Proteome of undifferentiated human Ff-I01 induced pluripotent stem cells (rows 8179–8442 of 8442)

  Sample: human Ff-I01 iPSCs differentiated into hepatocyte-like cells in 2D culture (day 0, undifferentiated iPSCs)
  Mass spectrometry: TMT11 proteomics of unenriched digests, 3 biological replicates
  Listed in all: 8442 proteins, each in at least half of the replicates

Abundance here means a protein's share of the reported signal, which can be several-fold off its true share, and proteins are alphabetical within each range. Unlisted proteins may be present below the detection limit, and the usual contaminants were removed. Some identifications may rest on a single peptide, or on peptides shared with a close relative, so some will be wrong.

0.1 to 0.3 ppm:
Gene,Description
ABCC3,ATP-binding cassette sub-family C member 3
ABHD14A,Protein ABHD14A
ACAP3,"Arf-GAP with coiled-coil, ANK repeat and PH domain-containing protein 3"
ADCY2,Adenylate cyclase type 2
ADGRL3,Latrophilin-3
ADHFE1,"Hydroxyacid-oxoacid transhydrogenase, mitochondrial"
ALDH8A1,2-aminomuconic semialdehyde dehydrogenase
ANTKMT,Adenine nucleotide translocase lysine N-methyltransferase
BCAS4,Breast carcinoma-amplified sequence 4
BLOC1S6,Biogenesis of lysosome-related organelles complex 1 subunit 6
BMP7,Bone morphogenetic protein 7
BNIP3,BCL2/adenovirus E1B 19 kDa protein-interacting protein 3
C12orf75,Overexpressed in colon carcinoma 1 protein
C1QTNF6,Complement C1q tumor necrosis factor-related protein 6
C22orf39,Synaptic plasticity regulator PANTS
C7orf25,UPF0415 protein C7orf25
C8orf76,Uncharacterized protein C8orf76
CCDC177,Coiled-coil domain-containing protein 177
CCDC92,Coiled-coil domain-containing protein 92
CCL15,C-C motif chemokine 15
CCPG1,Cell cycle progression protein 1
CEACAM1,Cell adhesion molecule CEACAM1
CEACAM20,Cell adhesion molecule CEACAM20
CEP83,Centrosomal protein of 83 kDa
CFLAR,CASP8 and FADD-like apoptosis regulator
CHCHD10,"Coiled-coil-helix-coiled-coil-helix domain-containing protein 10, mitochondrial"
CHSY3,Chondroitin sulfate synthase 3
CKM,Creatine kinase M-type
COL5A1,Collagen alpha-1(V) chain
CPN1,Carboxypeptidase N catalytic chain
CRISPLD1,Cysteine-rich secretory protein LCCL domain-containing 1
CTC1,CST complex subunit CTC1
CYP27C1,Cytochrome P450 27C1
CYP3A7,Cytochrome P450 3A7
DCAF6,DDB1- and CUL4-associated factor 6
DEF6,Differentially expressed in FDCP 6 homolog
DENND4A,C-myc promoter-binding protein
DFFB,DNA fragmentation factor subunit beta
DGKK,Diacylglycerol kinase kappa
DKK1,Dickkopf-related protein 1
DMRTA1,Doublesex- and mab-3-related transcription factor A1
DOCK8,Dedicator of cytokinesis protein 8
DOLK,Dolichol kinase
DSE,Dermatan-sulfate epimerase
EDEM1,ER degradation-enhancing alpha-mannosidase-like protein 1
EFNA5,Ephrin-A5
EFNB2,Ephrin-B2
EHBP1L1,EH domain-binding protein 1-like protein 1
ENPP2,Ectonucleotide pyrophosphatase/phosphodiesterase family member 2
ENTREP3,Protein ENTREP3
ERN1,Serine/threonine-protein kinase/endoribonuclease IRE1
ETAA1,Ewing's tumor-associated antigen 1
EXPH5,Exophilin-5
FAM98C,Protein FAM98C
FANCF,Fanconi anemia group F protein
FAS,Tumor necrosis factor receptor superfamily member 6
FHIT,Bis(5'-adenosyl)-triphosphatase
FILIP1L,Filamin A-interacting protein 1-like
FIZ1,Flt3-interacting zinc finger protein 1
FMOD,Fibromodulin
FNIP1,Folliculin-interacting protein 1
FOXH1,Forkhead box protein H1
FZR1,Fizzy-related protein homolog
GAS2L1,GAS2-like protein 1
GBP2,Guanylate-binding protein 2
GDF15,Growth/differentiation factor 15
GGNBP2,Gametogenetin-binding protein 2
GIPC3,PDZ domain-containing protein GIPC3
GKAP1,G kinase-anchoring protein 1
GPATCH3,G patch domain-containing protein 3
GPR39,G-protein coupled receptor 39
GSC,Homeobox protein goosecoid
HACE1,E3 ubiquitin-protein ligase HACE1
HMGN4,High mobility group nucleosome-binding domain-containing protein 4
HPD,4-hydroxyphenylpyruvate dioxygenase
HSD17B14,L-fucose dehydrogenase
ID4,DNA-binding protein inhibitor ID-4
IFT43,Intraflagellar transport protein 43 homolog
ITPR1,"Inositol 1,4,5-trisphosphate receptor type 1"
JMJD4,2-oxoglutarate and iron-dependent oxygenase JMJD4
JOSD1,Josephin-1
KLHDC8B,Kelch domain-containing protein 8B
KLK6,Kallikrein-6
KRBA1,Protein KRBA1
LBP,Lipopolysaccharide-binding protein
LCORL,Ligand-dependent nuclear receptor corepressor-like protein
LMBR1,Limb region 1 protein homolog
LNX1,E3 ubiquitin-protein ligase LNX
LOX,Protein-lysine 6-oxidase
LSM11,U7 snRNA-associated Sm-like protein LSm11
MANBAL,Protein MANBAL
MAP3K1,Mitogen-activated protein kinase kinase kinase 1
MATN2,Matrilin-2
MATN3,Matrilin-3
MBD2,Methyl-CpG-binding domain protein 2
MBOAT2,Lysophospholipid acyltransferase 2
MBTPS1,Membrane-bound transcription factor site-1 protease
MCM8,DNA helicase MCM8
MIGA2,Mitoguardin 2
MIXL1,Homeobox protein MIXL1
MPHOSPH9,M-phase phosphoprotein 9
MPPE1,Metallophosphoesterase 1
MPV17L2,Mpv17-like protein 2
MYCN,N-myc proto-oncogene protein
MYO5B,Unconventional myosin-Vb
NDNF,Protein NDNF
NDST2,Bifunctional heparan sulfate N-deacetylase/N-sulfotransferase 2
NOSTRIN,Nostrin
NOTCH2,Notch homolog 2 N-terminal-like protein
NRGN,Neurogranin
NRIP1,Nuclear receptor-interacting protein 1
NTN1,Netrin-1
NXNL1,Nucleoredoxin-like protein 1
OAS3,2'-5'-oligoadenylate synthase 3
ODF2L,Outer dense fiber protein 2-like
ORMDL3,ORM1-like protein 3
OTX1,Homeobox protein OTX1
PAQR7,Membrane progestin receptor alpha
PCGF5,Polycomb group RING finger protein 5
PHF24,PHD finger protein 24
PLAUR,Urokinase plasminogen activator surface receptor
PLCE1,"1-phosphatidylinositol 4,5-bisphosphate phosphodiesterase epsilon-1"
PLPP1,Phospholipid phosphatase 1
PNMA8B,Paraneoplastic antigen-like protein 8B
POMC,Pro-opiomelanocortin
PPP1R13B,Apoptosis-stimulating of p53 protein 1
PRUNE2,Protein prune homolog 2
RCAN1,Calcipressin-1
RIT1,GTP-binding protein Rit1
RNASEL,2-5A-dependent ribonuclease
S1PR2,Sphingosine 1-phosphate receptor 2
SASH1,SAM and SH3 domain-containing protein 1
SDK1,Protein sidekick-1
SEMA5A,Semaphorin-5A
SERPINB11,Serpin family B member 11
SFT2D2,Vesicle transport protein SFT2B
SLC12A6,Solute carrier family 12 member 6
SLC16A2,Monocarboxylate transporter 8
SLC25A38,Mitochondrial glycine transporter
SLC36A1,Proton-coupled amino acid transporter 1
SLC39A7,Zinc transporter SLC39A7
SLC46A3,Lysosomal proton-coupled steroid conjugate and bile acid symporter SLC46A3
SLC7A6,Y+L amino acid transporter 2
SLCO4C1,Solute carrier organic anion transporter family member 4C1
SLX4,Structure-specific endonuclease subunit SLX4
SMIM7,Small integral membrane protein 7
SMO,Protein smoothened
SORCS2,VPS10 domain-containing receptor SorCS2
SPIN2B,Spindlin-2B
SPINT1,Kunitz-type protease inhibitor 1
SRCIN1,SRC kinase signaling inhibitor 1
STAT4,Signal transducer and activator of transcription 4
SYNGR3,Synaptogyrin-3
SYNPO,Synaptopodin
TBC1D2B,TBC1 domain family member 2B
TCEAL1,Transcription elongation factor A protein-like 1
TCF7,Transcription factor 7
TEP1,Telomerase protein component 1
TFE3,Transcription factor E3
TIMP3,Metalloproteinase inhibitor 3
TIRAP,Toll/interleukin-1 receptor domain-containing adapter protein
TMEM170A,Transmembrane protein 170A
TMEM175,Transmembrane protein 175
TMEM200B,Transmembrane protein 200B
TMEM37,Voltage-dependent calcium channel gamma-like subunit
TNFAIP3,Tumor necrosis factor alpha-induced protein 3
TNFRSF19,Tumor necrosis factor receptor superfamily member 19
TRAK2,Trafficking kinesin-binding protein 2
TRAPPC14,Trafficking protein particle complex subunit 14
TRIM46,Tripartite motif-containing protein 46
TROAP,Tastin
TSPAN2,Tetraspanin
TSPO,Translocator protein
TWNK,Twinkle mtDNA helicase
UPF3A,Regulator of nonsense transcripts 3A
USP2,Ubiquitin carboxyl-terminal hydrolase 2
USP31,Ubiquitin carboxyl-terminal hydrolase 31
USP38,Ubiquitin carboxyl-terminal hydrolase 38
VIPR1,Vasoactive intestinal polypeptide receptor 1
YPEL2,Protein yippee-like 2
ZBED2,Zinc finger BED domain-containing protein 2
ZBTB7A,Zinc finger and BTB domain-containing protein 7A
ZDHHC21,Palmitoyltransferase ZDHHC21
ZFP36,Tristetraprolin
ZHX3,Zinc fingers and homeoboxes protein 3
ZNF296,Zinc finger protein 296
ZNF493,Zinc finger protein 493
ZNF513,Zinc finger protein 513
ZNF525,Zinc finger protein 525
ZNF614,Zinc finger protein 614
ZNF746,Zinc finger protein 746
ZNF780A,Zinc finger protein 780A
ZNF800,Zinc finger protein 800
ZSCAN20,Zinc finger and SCAN domain-containing protein 20
ZSCAN22,Zinc finger and SCAN domain-containing protein 22
ZSCAN30,Zinc finger and SCAN domain-containing protein 30

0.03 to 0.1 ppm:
Gene,Protein name
AOX1,Aldehyde oxidase
ARRDC3,Arrestin domain-containing protein 3
ATF7IP2,Activating transcription factor 7-interacting protein 2
C2CD2L,Phospholipid transfer protein C2CD2L
C6orf163,Uncharacterized protein C6orf163
CAMK2B,Calcium/calmodulin-dependent protein kinase type II subunit beta
CLN3,Battenin
COL4A5,Collagen alpha-5(IV) chain
CRY2,Cryptochrome-2
CSAD,Cysteine sulfinic acid decarboxylase
DAP,Death-associated protein 1
DISC1,Disrupted in schizophrenia 1 protein
DPF1,Zinc finger protein neuro-d4
DPY19L4,Probable C-mannosyltransferase DPY19L4
DUOXA2,Dual oxidase maturation factor 2
ENTPD7,Ectonucleoside triphosphate diphosphohydrolase 7
FAM210B,"Protein FAM210B, mitochondrial"
FBXL17,F-box/LRR-repeat protein 17
GAREM1,GRB2-associated and regulator of MAPK protein 1
HILPDA,Hypoxia-inducible lipid droplet-associated protein
HYAL2,Hyaluronidase-2
INPP4B,"Type II inositol 3,4-bisphosphate 4-phosphatase"
IRAG2,"Inositol 1,4,5-triphosphate receptor associated 2"
IRX6,Iroquois-class homeodomain protein IRX-6
KIAA1586,Uncharacterized protein KIAA1586
LRRC75B,Leucine-rich repeat-containing protein 75B
MAPKAP1,Target of rapamycin complex 2 subunit MAPKAP1
NDUFAF8,NADH dehydrogenase [ubiquinone] 1 alpha subcomplex assembly factor 8
OGFRL1,Opioid growth factor receptor-like protein 1
PAG1,Phosphoprotein associated with glycosphingolipid-enriched microdomains 1
PEX11A,Peroxisomal membrane protein 11A
PLEKHF1,Pleckstrin homology domain-containing family F member 1
PLEKHG5,Pleckstrin homology domain-containing family G member 5
PLEKHH3,Pleckstrin homology domain-containing family H member 3
PRSS35,Inactive serine protease 35
RBL2,Retinoblastoma-like protein 2
RNF19A,E3 ubiquitin-protein ligase RNF19A
RNF216,E3 ubiquitin-protein ligase RNF216
S1PR3,Sphingosine 1-phosphate receptor 3
SAA2,Serum amyloid A protein
SAMD11,Sterile alpha motif domain-containing protein 11
SAMD8,Sphingomyelin synthase-related protein 1
SENP5,Sentrin-specific protease 5
SH3RF2,E3 ubiquitin-protein ligase SH3RF2
SLC15A1,Solute carrier family 15 member 1
SLC35B1,Solute carrier family 35 member B1
SLC35D2,UDP-N-acetylglucosamine/UDP-glucose/GDP-mannose transporter
SLC39A5,Zinc transporter ZIP5
SLC6A4,Sodium-dependent serotonin transporter
SOWAHB,Ankyrin repeat domain-containing protein SOWAHB
SP8,Transcription factor Sp8
TBC1D12,TBC1 domain family member 12
TENM4,Teneurin-4
TLNRD1,Talin rod domain-containing protein 1
TMEM39A,Transmembrane protein 39A
TMEM88,Transmembrane protein 88
TYMP,Thymidine phosphorylase
UNC50,Protein unc-50 homolog
ZBTB17,Zinc finger and BTB domain-containing protein 17
ZG16,Zymogen granule membrane protein 16
ZIC3,Zinc finger protein ZIC 3
ZIC5,Zinc finger protein ZIC 5
ZNF407,Zinc finger protein 407
ZNF580,Zinc finger protein 580
ZNF808,Zinc finger protein 808

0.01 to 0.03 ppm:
Gene name,Name
SEMA3G,Semaphorin-3G
SYT3,Synaptotagmin-3
VWCE,von Willebrand factor C and EGF domain-containing protein